Plasmodium falciparum PF3D7_0408100 (Uncharacterized protein)

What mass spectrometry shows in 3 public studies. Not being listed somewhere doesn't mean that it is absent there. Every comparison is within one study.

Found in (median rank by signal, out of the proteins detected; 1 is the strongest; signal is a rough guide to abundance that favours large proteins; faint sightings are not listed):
• cultured cells; rank 2100 of 4100 (1 study)
• gametocytes; rank 2600 of 4700 (1 study)
• asexual blood stage (Plasmodium falciparum with Homo sapiens); rank 3900 of 5900 (1 study)

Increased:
• GD1 knockout vs wild type, day 5, in Plasmodium falciparum gametocytes in cultured human red blood cells: 1.7-fold (n=5)

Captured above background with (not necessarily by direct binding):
• rapalog vs no rapalog (C-terminal miniTurbo), in streptavidin pull-downs from asynchronous blood-stage Plasmodium falciparum parasites with endogenously tagged AP4 mu subunit and C-terminally fused miniTurbo: 24-fold (n=2)
• rapalog vs no rapalog (N-terminal miniTurbo), in streptavidin pull-downs from asynchronous blood-stage Plasmodium falciparum parasites with endogenously tagged AP4 mu subunit and N-terminally fused miniTurbo: 20-fold (n=2)